Tc00.1047053508741.170 (Glycerate kinase), Trypanosoma cruzi

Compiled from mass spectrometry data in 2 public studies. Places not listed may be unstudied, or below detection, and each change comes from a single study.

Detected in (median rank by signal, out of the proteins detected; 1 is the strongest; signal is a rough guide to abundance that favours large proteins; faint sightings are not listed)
epimastigotes | no. 26 of 7500 (1 study)
cultured cells | no. 38 of 1900 (1 study)
trypomastigotes | no. 78 of 3400 (1 study)
amastigotes | no. 400 of 4700 (1 study)
cultured cells | no. 370 of 1900 (1 study)

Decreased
amastigote vs epimastigote stage — Trypanosoma cruzi CL Brener parasites — 13x (n=8)